**ANXA5 – Annexin in Canis lupus [A0A0F7RNT6]**

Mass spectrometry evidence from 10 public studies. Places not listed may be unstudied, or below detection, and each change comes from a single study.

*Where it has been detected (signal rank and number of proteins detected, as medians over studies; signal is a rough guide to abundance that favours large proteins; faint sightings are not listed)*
* endothelial colony-forming cells	#82 of 7200 (1 study)
* MDCK cells (Canis lupus familiaris with Influenza A virus)	#84 of 1300 (1 study)
* mammary tumor	#120 of 2000 (1 study)
* SI-6 cells (Canis lupus familiaris with Influenza A virus)	#170 of 1300 (1 study)
* mammary gland stroma	#62 of 160 (1 study)
* cerebrospinal fluid	#460 of 1000 (1 study)

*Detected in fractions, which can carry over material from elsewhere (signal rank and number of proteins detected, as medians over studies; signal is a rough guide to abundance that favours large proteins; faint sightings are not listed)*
* dog uterine stromal cells, extracellular vesicles	#45 of 2200 (1 study)
* cerebrospinal fluid, extracellular vesicles	#96 of 1300 (1 study)
* MDCK cells, extracellular vesicles	#120 of 570 (1 study)
* adipose-derived mesenchymal stem cells, culture medium	#100 of 400 (1 study)
* cerebrospinal fluid, SEC fraction 4	#210 of 1100 (1 study)
* jejunum, mucus	#450 of 3500 (1 study)
* ileum, mucus	#680 of 3100 (1 study)
* duodenum, mucus	#700 of 3300 (1 study)
* cecum, mucus	#640 of 2700 (1 study)
* distal colon, mucus	#870 of 3600 (1 study)
* proximal colon, mucus	#860 of 3200 (1 study)

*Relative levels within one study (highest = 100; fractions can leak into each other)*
* fractions of cerebrospinal fluid: extracellular vesicles 100, SEC fraction 4 23, whole 3, SEC fraction 5 1, down to depleted of abundant proteins 1

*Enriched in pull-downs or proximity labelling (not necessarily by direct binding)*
* streptavidin pull-downs of APEX2 proximity-labelled proteins from MDCK-II cells; Pals1-APEX2-EGFP (0 min) vs NES-APEX2 control: 3.9-fold (n=4)

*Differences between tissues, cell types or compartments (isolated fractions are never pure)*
* pooled cerebrospinal fluid from dogs; SEC fraction 3 (EV-enriched) vs intact CSF: 27-fold higher (n=3)
* pooled cerebrospinal fluid from dogs; SEC fraction 3 vs SEC fraction 4: 3.5-fold higher (n=3)
* pooled cerebrospinal fluid from dogs; SEC fraction 3 vs SEC fraction 5: 89-fold higher (n=3)